== PDZD11, PDZ domain-containing protein 11, Sus scrofa ==

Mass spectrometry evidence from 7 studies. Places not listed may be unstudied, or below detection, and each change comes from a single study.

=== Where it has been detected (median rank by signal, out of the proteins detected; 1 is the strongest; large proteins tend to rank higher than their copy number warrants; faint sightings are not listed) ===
stomach pylorus	rank 1400 of 3000 (1 study)
pancreatic ductal organoids	rank 3900 of 8300 (1 study)
pancreas	rank 3500 of 6500 (2 studies, 2900 to 4200)
caudate nucleus	rank 3300 of 5100 (1 study)
endometrium	rank 3400 of 5100 (1 study)
anterior pituitary cells	rank 4000 of 6400 (1 study)